**TMED10 (Transmembrane emp24 domain-containing protein 10), Homo sapiens (entries 1 to 294 of 1177)**

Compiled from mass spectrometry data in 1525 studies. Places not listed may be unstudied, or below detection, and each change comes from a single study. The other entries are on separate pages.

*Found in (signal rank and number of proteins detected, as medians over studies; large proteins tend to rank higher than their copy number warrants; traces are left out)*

• bile duct [rank 42 of 4600 (1 study)]
• hESC-derived organoids [rank 120 of 7200 (1 study)]
• PEO1 cells [rank 120 of 6300 (1 study)]
• patient-derived tumoroids [rank 140 of 6600 (1 study)]
• BJ fibroblasts [rank 87 of 2500 (1 study)]
• MKN45 cells [rank 92 of 2400 (1 study)]
• endometrial organoids [rank 62 of 1100 (1 study)]
• N/TERT-1 keratinocytes [rank 170 of 6900 (1 study)]
• iPSC-derived endothelial cells [rank 180 of 6700 (1 study)]
• prostate cancer organoids [rank 190 of 7100 (1 study)]
• LGG275 astrocytoma cells [rank 170 of 5300 (1 study)]
• NUGC-4 cells [rank 110 of 2300 (1 study)]
• Calu-3 cells [rank 210 of 7400 (2 studies, 130 to 280)]
• induced hepatocytes [rank 190 of 5900 (1 study)]
• OV231 cells [rank 220 of 7200 (1 study)]
• meningioma [rank 130 of 2100 (1 study)]
• CuFi-5 cells [rank 170 of 3700 (1 study)]
• intestinal organoid monolayers (Homo sapiens with microbial community) [rank 230 of 6300 (1 study)]
• C3A cells [rank 170 of 3400 (1 study)]
• H441 cells [rank 270 of 7600 (3 studies, 110 to 400)]
• proximal tubular epithelial cells [rank 250 of 6400 (1 study)]
• maternal-fetal contact region [rank 110 of 1200 (1 study)]
• iPSC-derived astrocytes [rank 270 of 6800 (4 studies, 150 to 440)]
• 3D bone model [rank 190 of 3300 (1 study)]
• cytotrophoblast progenitor cells [rank 180 of 2900 (1 study)]
• amnion [rank 160 of 2100 (1 study)]
• granulosa cells [rank 220 of 4000 (4 studies, 180 to 250)]
• hepatocyte-like cells [rank 200 of 3300 (1 study)]
• limbal epithelial stem cells [rank 220 of 4100 (1 study)]
• iPSC-derived cardioids [rank 230 of 4600 (1 study)]
• HCC1937 cells [rank 220 of 4100 (1 study)]
• hepatic stellate cells [rank 290 of 6400 (1 study)]
• HFF-1 cells (Homo sapiens with Human betaherpesvirus 5) [rank 260 of 5100 (1 study)]
• gingival fibroblasts (Homo sapiens with Human alphaherpesvirus 1) [rank 260 of 5200 (1 study)]
• temporal artery [rank 240 of 4200 (1 study)]
• MFM223 and MDA-MB-231 cells [rank 310 of 6900 (1 study)]
• MDA-MB-415 cells [rank 240 of 4000 (1 study)]
• QH cells [rank 230 of 3500 (1 study)]
• astrocytes (Homo sapiens with Human immunodeficiency virus 1 with Severe acute respiratory syndrome coronavirus 2) [rank 280 of 5600 (1 study)]
• H4 cells [rank 280 of 5100 (1 study)]
• KM12C cells [rank 320 of 6800 (1 study)]
• KM12SM cells [rank 320 of 6700 (1 study)]
• exocrine pancreas [rank 300 of 5800 (2 studies, 280 to 320)]
• ACH-3P cells [rank 200 of 2600 (1 study)]
• neural stem cells [rank 370 of 8400 (2 studies, 350 to 380)]
• myospheres [rank 200 of 2500 (1 study)]
• HEK293T cells (Homo sapiens with Severe acute respiratory syndrome coronavirus 2) [rank 290 of 5200 (1 study)]
• iPSC-derived skeletal muscle cells [rank 140 of 1200 (1 study)]
• CD4+ CAR-T cells [rank 290 of 5100 (1 study)]
• dermal fibroblasts [rank 300 of 5300 (10 studies, middle half 260 to 570)]
• astrocytes (Homo sapiens with Severe acute respiratory syndrome coronavirus 2) [rank 300 of 5600 (1 study)]
• head and neck squamous cell carcinoma tumor [rank 390 of 9200 (1 study)]
• HFFF-TERT fibroblasts (Homo sapiens with human cytomegalovirus) [rank 320 of 5800 (1 study)]
• patient-derived glioblastoma cells [rank 270 of 4100 (1 study)]
• Calu-3 cells (Homo sapiens with Severe acute respiratory syndrome coronavirus 2) [rank 370 of 7400 (4 studies, 200 to 800)]
• HMy2.C1R cells [rank 370 of 7700 (1 study)]
• KM12 cells [rank 320 of 5500 (2 studies, 180 to 460)]
• occipital artery [rank 280 of 4200 (1 study)]
• prostate tumor orthograft (Homo sapiens with Mus musculus) [rank 230 of 3000 (1 study)]
• LNCaP AI cells [rank 360 of 6700 (1 study)]
• differentiated neural progenitor cells [rank 330 of 5900 (1 study)]
• colorectal cancer organoids [rank 350 of 6200 (3 studies, 310 to 580)]
• pancreatic stroma [rank 200 of 2000 (1 study)]
• retinal pigment epithelium [rank 380 of 7100 (1 study)]
• RERF-LC-KJ cells [rank 260 of 3300 (1 study)]
• T47D cells [rank 290 of 4300 (8 studies, middle half 230 to 500)]
• hepatic progenitor cells [rank 270 of 3400 (1 study)]
• RH36 cells [rank 300 of 4300 (1 study)]
• skin tumor [rank 380 of 6500 (1 study)]
• BT-20 cells [rank 370 of 6000 (2 studies, 240 to 500)]
• amniotic fluid cells [rank 250 of 2700 (1 study)]
• A549 cells (Homo sapiens with Influenza A virus) [rank 400 of 7100 (4 studies, 300 to 840)]
• embryo [rank 170 of 1200 (1 study)]
• bone marrow mesenchymal stem cells [rank 310 of 4000 (3 studies, 230 to 800)]
• HepAD38 cells [rank 330 of 4400 (1 study)]
• TT cells [rank 440 of 8100 (1 study)]
• HFE145 cells [rank 240 of 2400 (1 study)]
• WI-38 cells [rank 250 of 2500 (1 study)]
• glioma stem cells [rank 420 of 7000 (3 studies, 290 to 850)]
• pancreatic tumor epithelium [rank 280 of 3200 (1 study)]
• U-87 MG cells [rank 370 of 5200 (4 studies, 120 to 510)]
• myotubes [rank 260 of 2500 (3 studies, 230 to 560)]
• MCF7 and T47D cells [rank 440 of 7400 (1 study)]
• articular chondrocytes [rank 320 of 4000 (2 studies, 270 to 370)]
• 22Rv1 cells [rank 360 of 5100 (9 studies, middle half 310 to 550)]
• blood outgrowth endothelial cells [rank 470 of 8300 (1 study)]
• SCC-25 cells [rank 290 of 3300 (1 study)]
• VCaP cells [rank 420 of 6300 (2 studies, 210 to 620)]
• keratinocytes [rank 340 of 4100 (6 studies, 140 to 670)]
• cardiac fibroblasts [rank 300 of 3200 (2 studies, 270 to 320)]
• pancreatic β-like cell spheroids [rank 260 of 2400 (1 study)]
• HFF-1 cells [rank 360 of 4700 (4 studies, 160 to 430)]
• intracellular in epithelial cells (Pseudomonas aeruginosa with Homo sapiens) [rank 350 of 4200 (1 study)]
• adipose-derived stem cells [rank 300 of 3100 (1 study)]
• Ishikawa cells [rank 400 of 5400 (2 studies, 200 to 590)]
• cartilage chondrocytes [rank 300 of 3100 (1 study)]
• SU.86.86 cells [rank 480 of 7900 (1 study)]
• cardiac endothelial cells [rank 500 of 8400 (1 study)]
• liver endothelial cells [rank 500 of 8400 (1 study)]
• HK-2 cells [rank 380 of 4600 (2 studies, 250 to 500)]
• colon goblet cells [rank 460 of 6800 (1 study)]
• ME-1 cells [rank 430 of 5800 (1 study)]
• PNT1A cells [rank 410 of 5300 (1 study)]
• primary hepatocytes [rank 400 of 4900 (3 studies, 380 to 460)]
• gastric cancer cell lines [rank 490 of 7500 (1 study)]
• JHOC-5 cells [rank 470 of 6900 (2 studies, 250 to 690)]
• OMM2.5 cells [rank 330 of 3400 (1 study)]
• pericytes [rank 460 of 6500 (1 study)]
• A549-ACE2 cells (Homo sapiens with Severe acute respiratory syndrome-related coronavirus) [rank 430 of 5700 (1 study)]
• bone marrow plasma cells [rank 400 of 4900 (2 studies, 98 to 710)]
• iPSC-derived astrocytes (Homo sapiens with JC polyomavirus) [rank 500 of 7600 (1 study)]
• liver sinusoidal endothelial cells [rank 480 of 6800 (1 study)]
• skin organoid epidermis [rank 490 of 7100 (1 study)]
• endometrial stromal cells [rank 210 of 1300 (1 study)]
• peripheral blood leukocytes [rank 370 of 4100 (1 study)]
• HSMM-C3 cells [rank 370 of 4100 (1 study)]
• HUVEC [rank 460 of 6000 (7 studies, 240 to 720)]
• iPSC-derived cardiac cells [rank 490 of 6800 (1 study)]
• placenta barrier model [rank 500 of 7000 (1 study)]
• EGI-1 cells [rank 450 of 5800 (1 study)]
• COR-L24 cells [rank 550 of 8500 (1 study)]
• mature monocyte-derived dendritic cells (Homo sapiens with human herpesvirus 2) [rank 370 of 3800 (1 study)]
• stratum corneum [rank 350 of 3500 (1 study)]
• MV4-11 cells [rank 470 of 6300 (6 studies, 410 to 880)]
• brain endothelial cells [rank 550 of 8500 (1 study)]
• metastatic pancreatic ductal adenocarcinoma tumor [rank 500 of 7000 (1 study)]
• cultured cancer cells [rank 550 of 8300 (1 study)]
• iPSC-derived midbrain dopaminergic neurons [rank 500 of 6800 (2 studies, 350 to 640)]
• prostate cancer cells [rank 400 of 4500 (4 studies, 330 to 600)]
• SK-MEL-28 cells [rank 500 of 7000 (2 studies, 390 to 620)]
• pancreatic tumor [rank 430 of 5100 (4 studies, 310 to 570)]
• leukemic stem/progenitor cells [rank 540 of 7800 (1 study)]
• urothelial tumor cells [rank 370 of 3700 (1 study)]
• pluripotent stem cells [rank 460 of 5600 (1 study)]
• 143B cells [rank 410 of 4500 (1 study)]
• OVCAR-3 cells [rank 530 of 7300 (3 studies, 220 to 1200)]
• pancreatic duct-like organoids [rank 440 of 5200 (2 studies, 200 to 690)]
• SK-HEP-1 cells [rank 370 of 3600 (1 study)]
• KYSE-270 cells [rank 560 of 8300 (1 study)]
• THP-1 macrophages (Homo sapiens with Vaccinia virus) [rank 520 of 7200 (1 study)]
• DKFZ-BT66 cells [rank 470 of 5700 (1 study)]
• ovarian tumor [rank 530 of 7300 (3 studies, 430 to 740)]
• SW1990 cells [rank 520 of 7000 (1 study)]
• IMR-90 cells [rank 540 of 7500 (1 study)]
• BxPC-3 cells [rank 360 of 3300 (3 studies, 360 to 630)]
• AC16 cells [rank 510 of 6500 (2 studies, 300 to 710)]
• bone marrow mesenchymal stromal cells [rank 440 of 4800 (2 studies, 400 to 480)]
• monocyte-derived mature dendritic cells [rank 390 of 3900 (1 study)]
• monocyte-derived mature dendritic cells (Homo sapiens with Human alphaherpesvirus 1) [rank 400 of 3900 (1 study)]
• kidney endothelial cells [rank 590 of 8500 (1 study)]
• luminal progenitor cells [rank 490 of 5800 (1 study)]
• transplanted colon organoids [rank 440 of 4700 (1 study)]
• HFF-1 cells (Homo sapiens with Monkeypox virus) [rank 360 of 3000 (1 study)]
• A549 cells [rank 510 of 6200 (32 studies, middle half 430 to 740)]
• MKL-1 cells (Homo sapiens with Merkel cell polyomavirus) [rank 410 of 3900 (1 study)]
• OE19 cells [rank 380 of 3200 (1 study)]
• BT40 cells [rank 450 of 4600 (1 study)]
• iPSC-derived dopaminergic neurons [rank 620 of 8800 (1 study)]
• OMM2.3 cells [rank 380 of 3300 (1 study)]
• lung tumor [rank 460 of 4700 (5 studies, 250 to 970)]
• lung endothelial cells [rank 610 of 8500 (1 study)]
• pericytes (Homo sapiens with Severe acute respiratory syndrome coronavirus 2) [rank 540 of 6500 (1 study)]
• hepatocyte spheroids [rank 380 of 3200 (3 studies, 310 to 640)]
• mesangial cells [rank 550 of 6800 (1 study)]
• BeWo b30 cells [rank 420 of 4000 (1 study)]
• WM239A cells [rank 560 of 7200 (1 study)]
• cultured adipocytes [rank 520 of 6000 (1 study)]
• microglia [rank 570 of 7200 (1 study)]
• craniopharyngioma [rank 400 of 3600 (1 study)]
• mobilized peripheral blood CD34+ cells [rank 610 of 8300 (1 study)]
• ovarian carcinoma [rank 450 of 4400 (1 study)]
• mature monocyte-derived dendritic cells [rank 420 of 3800 (1 study)]
• anterior lens capsule [rank 500 of 5500 (1 study)]
• 1411H cells [rank 310 of 2100 (1 study)]
• PeTa cells [rank 410 of 3700 (1 study)]
• trophectoderm-like cells [rank 640 of 8600 (1 study)]
• Huh7 cells (Homo sapiens with SARS coronavirus) [rank 550 of 6500 (1 study)]
• myoblasts (Homo sapiens with Zika virus) [rank 390 of 3300 (1 study)]
• mature monocyte-derived dendritic cells (Homo sapiens with human herpesvirus 1) [rank 420 of 3800 (1 study)]
• KGN cells [rank 440 of 4100 (3 studies, 400 to 530)]
• pericytes (Homo sapiens with Human immunodeficiency virus 1 with Severe acute respiratory syndrome coronavirus 2) [rank 560 of 6500 (1 study)]
• teratoma [rank 400 of 3400 (1 study)]
• CD8+ T cell clones [rank 370 of 2800 (1 study)]
• ABC-1 cells [rank 400 of 3300 (1 study)]
• aortic endothelial cells [rank 540 of 6100 (2 studies, 540 to 550)]
• BEAS-2B cells [rank 500 of 5100 (2 studies, 340 to 650)]
• ChiPS4 cells [rank 430 of 3900 (1 study)]
• bronchial epithelial cells [rank 470 of 4600 (2 studies, 400 to 540)]
• HCT-15 cells [rank 510 of 5400 (1 study)]
• brain organoids (Homo sapiens with Oropouche virus) [rank 500 of 5200 (1 study)]
• hCMEC/D3 cells [rank 510 of 5500 (2 studies, 370 to 660)]
• blood [rank 400 of 3400 (1 study)]
• mesenchymal stem cells [rank 480 of 4800 (4 studies, 120 to 1000)]
• SK-MEL-147 cells [rank 620 of 8000 (1 study)]
• bronchial epithelial cells (Homo sapiens with Severe acute respiratory syndrome-related coronavirus) [rank 520 of 5400 (1 study)]
• H4 neuroglioma cells [rank 410 of 3500 (1 study)]
• SaOS-2 cells [rank 520 of 5400 (2 studies, 450 to 580)]
• colon cancer cells [rank 550 of 6100 (1 study)]
• esophageal epithelium [rank 350 of 2500 (1 study)]
• Huh7 cells (Homo sapiens with MERS coronavirus) [rank 590 of 6900 (1 study)]
• liver metastasis [rank 600 of 7000 (1 study)]
• adrenal gland [rank 560 of 6300 (3 studies, 290 to 1000)]
• urothelial cells [rank 620 of 7500 (1 study)]
• A375R cells [rank 540 of 5600 (1 study)]
• OECM-1 cells [rank 580 of 6700 (1 study)]
• monocyte-derived macrophages [rank 450 of 3900 (10 studies, middle half 280 to 660)]
• BE(2)-C cells [rank 530 of 5400 (2 studies, 300 to 760)]
• BLM cells [rank 630 of 7700 (1 study)]
• bone marrow stromal stem cells [rank 440 of 3700 (1 study)]
• monocyte-derived mature dendritic cells (Homo sapiens with Human alphaherpesvirus 2) [rank 450 of 3900 (1 study)]
• tonsil [rank 510 of 5000 (1 study)]
• A431 cells [rank 570 of 6200 (4 studies, 470 to 900)]
• urothelial cells (Homo sapiens with BK polyomavirus) [rank 630 of 7500 (1 study)]
• epidermis [rank 320 of 1900 (5 studies, 270 to 1500)]
• muscle-tendon tissue [rank 400 of 3000 (1 study)]
• Merkel cell carcinoma xenograft tumor (Homo sapiens with Mus musculus) [rank 770 of 11000 (1 study)]
• meibomian gland carcinoma cells [rank 460 of 3800 (1 study)]
• MCF7 cells [rank 480 of 4200 (36 studies, middle half 310 to 600)]
• bone marrow mesenchymal progenitor cells [rank 440 of 3500 (1 study)]
• exocrine pancreas parenchyma [rank 370 of 2500 (1 study)]
• EBC-1 cells [rank 530 of 5000 (2 studies, 360 to 710)]
• HLE-B3 cells [rank 520 of 4600 (1 study)]
• bronchial epithelial cells (Homo sapiens with Severe acute respiratory syndrome coronavirus 2) [rank 560 of 5400 (1 study)]
• MEG-01 cells [rank 650 of 7300 (2 studies, 560 to 740)]
• HEK293 Flp-In cells [rank 700 of 8400 (1 study)]
• PSN1 cells [rank 720 of 8900 (1 study)]
• H1944 cells [rank 390 of 2700 (1 study)]
• PC-3 cells [rank 580 of 5800 (10 studies, middle half 490 to 840)]
• low-grade serous ovarian cancer cells [rank 440 of 3400 (1 study)]
• liver spheroids [rank 470 of 3700 (2 studies, 350 to 590)]
• dermal lymphatic endothelial cells [rank 520 of 4600 (1 study)]
• paraganglioma [rank 450 of 3500 (1 study)]
• peripheral blood leukemia cells [rank 580 of 5600 (3 studies, 560 to 600)]
• iPSC-derived midbrain progenitor cells [rank 630 of 6700 (1 study)]
• cultured breast cell line [rank 650 of 6900 (1 study)]
• coronary artery endothelial cells [rank 490 of 3900 (4 studies, 330 to 790)]
• OV81.2 cells [rank 660 of 7200 (1 study)]
• sonicate fluid [rank 410 of 2700 (1 study)]
• Huh7 cells [rank 650 of 6900 (13 studies, middle half 560 to 810)]
• THP-1 cells [rank 530 of 4400 (19 studies, middle half 440 to 660)]
• ERα-CALUX cells [rank 540 of 4700 (1 study)]
• alveolar type 2 epithelial cells [rank 400 of 2600 (1 study)]
• fibroblasts (Homo sapiens with Human betaherpesvirus 5) [rank 660 of 6900 (1 study)]
• rectal cancer [rank 500 of 4000 (1 study)]
• ML-2 cells [rank 610 of 5800 (1 study)]
• lung adenocarcinoma cells [rank 670 of 7100 (2 studies, 470 to 880)]
• esophagus [rank 420 of 2800 (6 studies, 210 to 930)]
• placental villi (Homo sapiens with Zika virus) [rank 450 of 3200 (1 study)]
• JSQ-3 cells [rank 460 of 3300 (1 study)]
• peripheral blood AML blasts [rank 600 of 5500 (1 study)]
• PC-3 and PC-3M cells [rank 410 of 2600 (1 study)]
• ARPE-19 cells [rank 650 of 6600 (2 studies, 570 to 730)]
• H460 cells [rank 440 of 3000 (1 study)]
• iPSC-derived macrophages [rank 540 of 4500 (4 studies, 380 to 610)]
• sperm [rank 410 of 2600 (9 studies, middle half 200 to 600)]
• enteroids [rank 640 of 6300 (1 study)]
• urothelial tumoroids [rank 500 of 3800 (1 study)]
• HT-1080 cells [rank 570 of 5000 (5 studies, 470 to 1900)]
• honeycomb cyst airway [rank 480 of 3500 (1 study)]
• brainstem organoids [rank 450 of 3000 (1 study)]
• SW1463 cells [rank 760 of 8600 (1 study)]
• CD8+ CAR-T cells [rank 650 of 6400 (1 study)]
• fibroblasts [rank 620 of 5700 (6 studies, 240 to 850)]
• QBI-293 cells [rank 680 of 7000 (1 study)]
• trophoblast stem cells [rank 590 of 5200 (2 studies, 520 to 660)]
• fibroblasts (Homo sapiens with human cytomegalovirus) [rank 660 of 6600 (1 study)]
• iPSC-derived neurons [rank 670 of 6800 (6 studies, 370 to 1300)]
• breast tumor [rank 470 of 3200 (9 studies, middle half 400 to 510)]
• cancer-associated fibroblasts [rank 680 of 6700 (2 studies, 410 to 940)]
• THP-1 macrophages [rank 520 of 4000 (10 studies, middle half 440 to 620)]
• SNU-387 cells [rank 660 of 6300 (2 studies, 650 to 660)]
• kidney tubular epithelial cells [rank 790 of 9200 (1 study)]
• thrombus [rank 400 of 2300 (1 study)]
• NCI-H2030 cells [rank 620 of 5600 (2 studies, 540 to 700)]
• HepaRG cells [rank 390 of 2200 (3 studies, 260 to 490)]
• Purkinje cells [rank 480 of 3400 (1 study)]
• dentate gyrus [rank 580 of 4900 (1 study)]
• cardiac microtissue [rank 480 of 3300 (1 study)]
• Ewing sarcoma xenograft tumors (Homo sapiens with Mus musculus) [rank 620 of 5600 (1 study)]
• pancreatic islets [rank 570 of 4700 (3 studies, 360 to 710)]
• macrophages [rank 500 of 3600 (2 studies, 470 to 540)]
• iPSC-derived microglia [rank 580 of 4800 (4 studies, 380 to 1400)]
• pancreatic neuroendocrine neoplasm [rank 700 of 7000 (1 study)]
• monocytes (Homo sapiens with Zika virus) [rank 450 of 2800 (1 study)]
• HMC3 cells [rank 750 of 8100 (2 studies, 240 to 1300)]
• OKF6/TERT1 cells [rank 540 of 4100 (1 study)]
• pheochromocytoma cells [rank 510 of 3600 (1 study)]
• breast cell lines [rank 410 of 2300 (1 study)]
• skin fibroblasts [rank 540 of 4100 (9 studies, middle half 410 to 600)]
• thoracic aorta [rank 700 of 6800 (1 study)]
• air-liquid interface bronchial epithelial cultures (Homo sapiens with Rhinovirus C) [rank 370 of 1900 (1 study)]
• SiHa cells (Homo sapiens with Human papillomavirus type 16) [rank 530 of 3900 (1 study)]
• acute myeloid leukemia cells [rank 560 of 4300 (1 study)]
• osteoblasts [rank 720 of 7100 (1 study)]